**Protein composition of undepleted blood plasma from middle-aged UM-HET3 mice (rows 1–414 of 829)**

Blood plasma was collected from genetically heterogeneous UM-HET3 mice (a four-way cross used in lifespan intervention studies) kept on a control diet. The plasma was digested without removing abundant proteins and measured by data-independent acquisition on a trapped ion mobility time-of-flight instrument, using a micro-flow liquid chromatography setup with a heated electrospray source.

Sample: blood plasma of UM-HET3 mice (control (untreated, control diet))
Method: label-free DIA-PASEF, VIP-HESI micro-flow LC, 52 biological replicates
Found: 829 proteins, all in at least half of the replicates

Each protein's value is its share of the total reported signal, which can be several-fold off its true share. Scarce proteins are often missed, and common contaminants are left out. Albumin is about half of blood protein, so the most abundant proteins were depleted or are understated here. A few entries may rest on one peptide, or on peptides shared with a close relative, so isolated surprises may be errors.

| gene name | abundance (%) | seen in |
| --- | --- | --- |
| Alb | 10 | 52/52 |
| Pzp | 5.5 | 52/52 |
| Apoa1 | 4 | 52/52 |
| Serpina1b | 3.9 | 52/52 |
| Serpina1c | 3.4 | 52/52 |
| Hpx | 3.2 | 52/52 |
| Hbb-b1 | 3 | 52/52 |
| Tf | 2.9 | 52/52 |
| C3 | 2.4 | 52/52 |
| Serpina3m | 2.2 | 52/52 |
| Hba | 1.9 | 52/52 |
| Serpina3k | 1.8 | 52/52 |
| Gc | 1.7 | 52/52 |
| Fgg | 1.7 | 52/52 |
| Ces1c | 1.6 | 52/52 |
| Apoa2 | 1.6 | 52/52 |
| Ttr | 1.5 | 52/52 |
| Ighm | 1.5 | 52/52 |
| Mug1 | 1.4 | 52/52 |
| Kng1 | 1.3 | 52/52 |
| Fgb | 1.2 | 52/52 |
| Apoa4 | 1.2 | 52/52 |
| Apoh | 1.1 | 52/52 |
| Serpinf2 | 1 | 52/52 |
| Cp | 1 | 52/52 |
| Plg | 0.9 | 52/52 |
| Fga | 0.84 | 52/52 |
| Serpinc1 | 0.84 | 52/52 |
| Apoc3 | 0.78 | 52/52 |
| Serpina6 | 0.74 | 52/52 |
| Gsn | 0.72 | 52/52 |
| Ahsg | 0.69 | 52/52 |
| Fn1 | 0.65 | 52/52 |
| Hrg | 0.64 | 52/52 |
| Ces1 | 0.59 | 52/52 |
| Apoe | 0.57 | 52/52 |
| Clu | 0.56 | 52/52 |
| H2-Q10 | 0.53 | 52/52 |
| Fetub | 0.47 | 52/52 |
| Pon1 | 0.45 | 52/52 |
| Afm | 0.44 | 52/52 |
| Ighg1 | 0.43 | 52/52 |
| Itih4 | 0.43 | 52/52 |
| F2 | 0.41 | 52/52 |
| Cpn2 | 0.38 | 52/52 |
| Itih2 | 0.38 | 52/52 |
| Gpld1 | 0.34 | 52/52 |
| Kif3b | 0.34 | 52/52 |
| Gpx3 | 0.32 | 52/52 |
| Il1rap | 0.31 | 52/52 |
| Gmds | 0.31 | 50/52 |
| C4bpa | 0.31 | 52/52 |
| Serpina1d | 0.3 | 52/52 |
| Cfi | 0.3 | 52/52 |
| Azgp1 | 0.29 | 52/52 |
| Serping1 | 0.29 | 52/52 |
| Samd9l | 0.28 | 41/52 |
| Serpina3n | 0.27 | 52/52 |
| Serpind1 | 0.27 | 52/52 |
| Cfb | 0.26 | 52/52 |
| Inhca | 0.26 | 52/52 |
| Itih1 | 0.26 | 52/52 |
| Rnf214 | 0.25 | 52/52 |
| Klkb1 | 0.25 | 52/52 |
| Serpina1a | 0.24 | 52/52 |
| Cfh | 0.24 | 52/52 |
| Farp2 | 0.24 | 52/52 |
| A2m | 0.23 | 52/52 |
| Pnmt | 0.22 | 52/52 |
| KV3AJ_MOUSE | 0.21 | 52/52 |
| Igkc | 0.21 | 52/52 |
| Apoc1 | 0.2 | 52/52 |
| Mbl1 | 0.2 | 52/52 |
| KV3AA_MOUSE | 0.2 | 52/52 |
| Rbp4 | 0.19 | 52/52 |
| KV2A7_MOUSE | 0.19 | 52/52 |
| Vtn | 0.19 | 52/52 |
| Cpn1 | 0.19 | 52/52 |
| A1bg | 0.17 | 52/52 |
| Cd5l | 0.17 | 52/52 |
| Nlrx1 | 0.17 | 46/52 |
| Xrn1 | 0.17 | 48/52 |
| C8g | 0.17 | 52/52 |
| Kif1c | 0.15 | 48/52 |
| IGHG3_MOUSE | 0.15 | 52/52 |
| Ambp | 0.15 | 52/52 |
| Lum | 0.15 | 52/52 |
| F10 | 0.15 | 52/52 |
| Jchain | 0.14 | 52/52 |
| Agt | 0.14 | 52/52 |
| Anxa11 | 0.14 | 39/52 |
| Lonp1 | 0.14 | 52/52 |
| Qsox1 | 0.14 | 52/52 |
| C9 | 0.13 | 52/52 |
| Orm1 | 0.13 | 52/52 |
| Spta1 | 0.13 | 52/52 |
| HVM27_MOUSE | 0.13 | 52/52 |
| Hbb-b2 | 0.12 | 52/52 |
| KV5A2_MOUSE | 0.12 | 52/52 |
| Apoc4 | 0.12 | 52/52 |
| Apob | 0.12 | 52/52 |
| Myh11 | 0.11 | 32/52 |
| Apoc2 | 0.11 | 52/52 |
| LV1A_MOUSE | 0.1 | 52/52 |
| HVM36_MOUSE | 0.1 | 52/52 |
| Ranbp2 | 0.1 | 51/52 |
| Ogdh | 0.1 | 52/52 |
| Lifr | 0.1 | 52/52 |
| IGHA_MOUSE | 0.097 | 52/52 |
| Ighg2b | 0.096 | 52/52 |
| Tuba4a | 0.093 | 52/52 |
| Gpat3 | 0.093 | 48/52 |
| F13b | 0.091 | 52/52 |
| Myo18a | 0.09 | 52/52 |
| Cul2 | 0.089 | 45/52 |
| Mup18/Mup6/Mup11 | 0.089 | 52/52 |
| F12 | 0.089 | 52/52 |
| Pltp | 0.088 | 52/52 |
| Eif2b1 | 0.087 | 44/52 |
| C4b | 0.087 | 52/52 |
| HVM17_MOUSE | 0.086 | 52/52 |
| Lcat | 0.085 | 52/52 |
| Actb | 0.084 | 52/52 |
| Itih3 | 0.083 | 52/52 |
| Apod | 0.081 | 52/52 |
| Dennd6a | 0.08 | 52/52 |
| Cpb2 | 0.08 | 52/52 |
| Hgfac | 0.079 | 52/52 |
| Pglyrp2 | 0.079 | 52/52 |
| F13a1 | 0.078 | 52/52 |
| Saa4 | 0.074 | 52/52 |
| C8a | 0.074 | 52/52 |
| Igfals | 0.072 | 52/52 |
| Mbl2 | 0.072 | 52/52 |
| Orm2 | 0.068 | 52/52 |
| Ighg/Ighg2a | 0.068 | 52/52 |
| Pnpt1 | 0.068 | 52/52 |
| Scfd1 | 0.067 | 46/52 |
| HVM51_MOUSE | 0.065 | 52/52 |
| Egfr | 0.065 | 52/52 |
| KV4A1_MOUSE | 0.064 | 52/52 |
| C1s1 | 0.064 | 52/52 |
| KV3AG_MOUSE | 0.064 | 52/52 |
| Mup1 | 0.063 | 52/52 |
| Gpx6 | 0.063 | 43/52 |
| Selenop | 0.062 | 52/52 |
| Polr2a | 0.061 | 49/52 |
| iRT-Kit_WR_fusion | 0.06 | 52/52 |
| B2m | 0.06 | 52/52 |
| Cfp | 0.06 | 52/52 |
| Trappc11 | 0.06 | 51/52 |
| Masp2 | 0.059 | 52/52 |
| Hp | 0.057 | 52/52 |
| Serpina1e | 0.057 | 52/52 |
| Nt5c3b | 0.056 | 52/52 |
| Evi5 | 0.054 | 51/52 |
| Aimp1 | 0.054 | 52/52 |
| Fcn1 | 0.053 | 52/52 |
| Naa35 | 0.052 | 51/52 |
| Ckap4 | 0.051 | 50/52 |
| Adipoq | 0.051 | 52/52 |
| Flnb | 0.049 | 47/52 |
| Apcs | 0.048 | 52/52 |
| Cfd | 0.047 | 52/52 |
| Actc1 | 0.046 | 52/52 |
| Serpina10 | 0.046 | 52/52 |
| C8b | 0.045 | 52/52 |
| F5 | 0.044 | 52/52 |
| Cpq | 0.043 | 52/52 |
| KV6A6_MOUSE | 0.043 | 52/52 |
| Bnip1 | 0.042 | 52/52 |
| KV5AE_MOUSE | 0.042 | 52/52 |
| Guk1 | 0.041 | 51/52 |
| Ecm1 | 0.041 | 52/52 |
| Ca2 | 0.041 | 52/52 |
| Hbb-y | 0.039 | 52/52 |
| Psap | 0.038 | 52/52 |
| KV2A5_MOUSE | 0.038 | 52/52 |
| Acsl3 | 0.038 | 47/52 |
| Slco1a1 | 0.038 | 52/52 |
| Masp1 | 0.037 | 52/52 |
| Serpinf1 | 0.037 | 52/52 |
| Habp2 | 0.036 | 52/52 |
| KV6A7_MOUSE | 0.036 | 52/52 |
| KV5AG_MOUSE | 0.036 | 52/52 |
| LAC1_MOUSE | 0.036 | 52/52 |
| Mkrn1 | 0.036 | 39/52 |
| Timm44 | 0.036 | 42/52 |
| Lamc1 | 0.034 | 51/52 |
| Rab1b | 0.033 | 47/52 |
| Hectd1 | 0.032 | 52/52 |
| Csf1r | 0.032 | 52/52 |
| Crp | 0.032 | 52/52 |
| Sccpdh | 0.032 | 45/52 |
| Xpo7 | 0.031 | 43/52 |
| Amy1 | 0.031 | 52/52 |
| Igkv5-48 | 0.03 | 52/52 |
| Parg | 0.029 | 50/52 |
| Proc | 0.029 | 52/52 |
| Ehhadh | 0.029 | 38/52 |
| Clec3b | 0.028 | 52/52 |
| Efemp1 | 0.028 | 52/52 |
| Proz | 0.028 | 52/52 |
| LV1C_MOUSE | 0.028 | 52/52 |
| KV6A1_MOUSE | 0.027 | 52/52 |
| KV5AD_MOUSE | 0.027 | 52/52 |
| Gpx4 | 0.027 | 33/52 |
| KV3A3_MOUSE | 0.027 | 52/52 |
| Igkv9-120 | 0.027 | 52/52 |
| HVM56_MOUSE | 0.027 | 52/52 |
| Spp2 | 0.027 | 52/52 |
| Mug2 | 0.027 | 52/52 |
| Igkv12-41 | 0.027 | 52/52 |
| KV3AM_MOUSE | 0.027 | 52/52 |
| Btd | 0.026 | 52/52 |
| Qrich1 | 0.025 | 46/52 |
| Mst1 | 0.024 | 52/52 |
| Ccdc124 | 0.024 | 52/52 |
| Tfrc | 0.022 | 52/52 |
| Dmd | 0.022 | 49/52 |
| Rabep1 | 0.022 | 46/52 |
| HVM57_MOUSE | 0.021 | 52/52 |
| Synpo | 0.021 | 49/52 |
| Srl | 0.021 | 45/52 |
| F9 | 0.021 | 52/52 |
| C2 | 0.021 | 52/52 |
| Serpina7 | 0.02 | 52/52 |
| Eml3 | 0.02 | 47/52 |
| Gp1ba | 0.019 | 52/52 |
| Rcc1l | 0.019 | 41/52 |
| Septin2 | 0.019 | 52/52 |
| C5 | 0.019 | 52/52 |
| Tcn2 | 0.019 | 52/52 |
| Edc4 | 0.019 | 32/52 |
| Atp9a | 0.019 | 46/52 |
| Abce1 | 0.018 | 46/52 |
| GCAB_MOUSE | 0.017 | 48/52 |
| KV3AF_MOUSE | 0.017 | 52/52 |
| Ces2c | 0.017 | 52/52 |
| Pkm | 0.017 | 52/52 |
| Flvcr2 | 0.017 | 52/52 |
| F7 | 0.016 | 52/52 |
| KV5AL_MOUSE | 0.016 | 50/52 |
| Lipc | 0.016 | 52/52 |
| Lrp2 | 0.016 | 36/52 |
| Man2b1 | 0.016 | 52/52 |
| Mup3 | 0.015 | 52/52 |
| Rdx | 0.015 | 51/52 |
| H2-Q8 | 0.015 | 52/52 |
| Pros1 | 0.015 | 52/52 |
| Mylk2 | 0.015 | 48/52 |
| C1ra | 0.015 | 52/52 |
| C1qb | 0.015 | 52/52 |
| KV2A6_MOUSE | 0.015 | 52/52 |
| Lrig3 | 0.014 | 52/52 |
| HVM44_MOUSE | 0.014 | 52/52 |
| Pi16 | 0.014 | 52/52 |
| Nup155 | 0.014 | 39/52 |
| Man1a1 | 0.014 | 52/52 |
| Ctsb | 0.014 | 52/52 |
| Bche | 0.014 | 52/52 |
| Agfg2 | 0.014 | 52/52 |
| Sod3 | 0.013 | 52/52 |
| Psma1 | 0.013 | 52/52 |
| Ccdc51 | 0.013 | 38/52 |
| Ace | 0.013 | 52/52 |
| KV5AA_MOUSE | 0.013 | 52/52 |
| Mical3 | 0.012 | 41/52 |
| Amy2a5 | 0.012 | 52/52 |
| Tpmt | 0.012 | 46/52 |
| Psmb2 | 0.012 | 52/52 |
| Ca1 | 0.012 | 52/52 |
| Lcp1 | 0.012 | 52/52 |
| H2-D1 | 0.012 | 52/52 |
| Fbn1 | 0.012 | 45/52 |
| Nell2 | 0.012 | 52/52 |
| Top1mt | 0.012 | 52/52 |
| Hbb-bh1 | 0.012 | 40/52 |
| HVM35_MOUSE | 0.011 | 52/52 |
| Psma6 | 0.011 | 52/52 |
| Pcyox1 | 0.011 | 52/52 |
| Lyz2 | 0.011 | 52/52 |
| Fmnl1 | 0.011 | 29/52 |
| Fbln1 | 0.011 | 52/52 |
| Cpt1b | 0.011 | 52/52 |
| C1qa | 0.01 | 52/52 |
| Vcam1 | 0.01 | 52/52 |
| HVM54_MOUSE | 0.01 | 52/52 |
| C1qc | 0.01 | 52/52 |
| Igfbp3 | 0.01 | 52/52 |
| Snd1 | 0.01 | 40/52 |
| Ppic | 0.0099 | 52/52 |
| Icam1 | 0.0098 | 52/52 |
| Ftl1 | 0.0098 | 52/52 |
| Sms | 0.0096 | 41/52 |
| Camk2b | 0.0096 | 41/52 |
| Umod | 0.0093 | 52/52 |
| Prdx2 | 0.0091 | 52/52 |
| Ctse | 0.0091 | 52/52 |
| Pde8b | 0.009 | 45/52 |
| Serpina3c | 0.009 | 52/52 |
| Tbcc | 0.009 | 52/52 |
| Gpx1 | 0.0089 | 52/52 |
| Psma4 | 0.0088 | 52/52 |
| Flt4 | 0.0086 | 52/52 |
| Apom | 0.0086 | 52/52 |
| Abca8a | 0.0082 | 45/52 |
| Loxl1 | 0.0081 | 52/52 |
| Fhl2 | 0.0081 | 37/52 |
| HVM55_MOUSE | 0.0081 | 51/52 |
| HVM18_MOUSE | 0.0081 | 52/52 |
| Actbl2 | 0.0081 | 52/52 |
| Gm4922 | 0.0079 | 52/52 |
| Wdr48 | 0.0079 | 37/52 |
| Fbln5 | 0.0078 | 52/52 |
| Miox | 0.0077 | 36/52 |
| HVM06_MOUSE | 0.0076 | 52/52 |
| Rps27a | 0.0076 | 52/52 |
| Ubb/Ubc/Rps27a/… | 0.0076 | 52/52 |
| Nectin4 | 0.0075 | 37/52 |
| Igfbp5 | 0.0075 | 52/52 |
| Ggh | 0.0074 | 52/52 |
| Ifnar2 | 0.0073 | 52/52 |
| Lrp1 | 0.0072 | 52/52 |
| Nf1 | 0.007 | 44/52 |
| Phka2 | 0.0069 | 52/52 |
| Bpnt2 | 0.0069 | 28/52 |
| Igkv7-33 | 0.0068 | 52/52 |
| Gapdh | 0.0067 | 52/52 |
| Psma5 | 0.0067 | 52/52 |
| Twf2 | 0.0066 | 45/52 |
| KVM5_MOUSE | 0.0065 | 51/52 |
| Actg2 | 0.0064 | 52/52 |
| Vnn3 | 0.0064 | 52/52 |
| Ces2e | 0.0062 | 52/52 |
| Colec10 | 0.0062 | 52/52 |
| Saa2 | 0.0062 | 52/52 |
| HVM29_MOUSE | 0.0062 | 50/52 |
| Lbp | 0.0062 | 52/52 |
| Cyp2j6 | 0.0062 | 48/52 |
| Lap3 | 0.0061 | 52/52 |
| Blmh | 0.006 | 52/52 |
| Apof | 0.006 | 52/52 |
| Colec11 | 0.006 | 52/52 |
| Ces3a | 0.006 | 52/52 |
| Krt7 | 0.006 | 43/52 |
| Ttc39b | 0.0059 | 51/52 |
| H2-K1 | 0.0059 | 52/52 |
| Angptl3 | 0.0058 | 52/52 |
| Psmb6 | 0.0058 | 52/52 |
| Ran | 0.0057 | 52/52 |
| Igfbp4 | 0.0056 | 52/52 |
| Ccdc22 | 0.0055 | 33/52 |
| Olfm1 | 0.0054 | 52/52 |
| Adgre5 | 0.0054 | 52/52 |
| Fhod1 | 0.0053 | 33/52 |
| Ncam1 | 0.0053 | 52/52 |
| Vcl | 0.0053 | 52/52 |
| Vwf | 0.0053 | 52/52 |
| Sell | 0.0052 | 52/52 |
| Sparcl1 | 0.0051 | 52/52 |
| Fuca1 | 0.0051 | 52/52 |
| Nudt5 | 0.0051 | 37/52 |
| Igh-VJ558 | 0.005 | 52/52 |
| Napsa | 0.005 | 52/52 |
| Gtf2a1 | 0.005 | 52/52 |
| Antxr2 | 0.0049 | 52/52 |
| Dpep2 | 0.0049 | 52/52 |
| Ttn | 0.0048 | 52/52 |
| Cd44 | 0.0048 | 52/52 |
| Cdh5 | 0.0047 | 52/52 |
| Ghr | 0.0047 | 52/52 |
| Mb | 0.0047 | 52/52 |
| Obi1 | 0.0046 | 44/52 |
| KV5A6_MOUSE | 0.0046 | 52/52 |
| Aco2 | 0.0046 | 48/52 |
| Ces1f | 0.0045 | 44/52 |
| Hspa8 | 0.0045 | 52/52 |
| Serpina3g | 0.0045 | 44/52 |
| Ces2a | 0.0045 | 52/52 |
| Hspa5 | 0.0045 | 52/52 |
| Wdr13 | 0.0044 | 48/52 |
| Ubr4 | 0.0044 | 52/52 |
| Prg4 | 0.0044 | 52/52 |
| Postn | 0.0044 | 52/52 |
| Pigr | 0.0044 | 52/52 |
| KV2A1_MOUSE | 0.0044 | 52/52 |
| H6pd | 0.0044 | 52/52 |
| CK098_MOUSE | 0.0044 | 26/52 |
| Lamp2 | 0.0043 | 52/52 |
| Dnai3 | 0.0043 | 52/52 |
| Lmtk3 | 0.0043 | 47/52 |
| Cebpzos | 0.0043 | 35/52 |
| Psma2 | 0.0042 | 52/52 |
| Erp44 | 0.0042 | 44/52 |
| Iglc3 | 0.0042 | 52/52 |
| Thbs4 | 0.0041 | 52/52 |
| Cela1 | 0.0041 | 52/52 |
| Chit1 | 0.0041 | 52/52 |
| Pdcd4 | 0.004 | 35/52 |
| Erap1 | 0.004 | 52/52 |
| Nucb1 | 0.004 | 52/52 |
| Saa1 | 0.004 | 52/52 |
| KV2A4_MOUSE | 0.004 | 52/52 |
| Ppia | 0.0039 | 52/52 |
| Xdh | 0.0039 | 52/52 |
| L1cam | 0.0039 | 52/52 |
| Slc3a2 | 0.0039 | 52/52 |
| Ankrd11 | 0.0039 | 47/52 |
| Blvrb | 0.0039 | 52/52 |
| Spp1 | 0.0037 | 52/52 |
| Cela2a | 0.0037 | 52/52 |
| Retnlg | 0.0037 | 52/52 |
| Pram1 | 0.0037 | 52/52 |

The most abundant proteins are classic liver-made plasma proteins: albumin, apolipoproteins A-I and A-II, alpha-1-antitrypsin isoforms, hemopexin, transferrin, complement C3 and fibrinogen chains. Pregnancy zone protein and murinoglobulin, the mouse alpha-macroglobulin family, rank high, as expected for mouse plasma. Hemoglobin chains indicate some red-cell lysis during collection.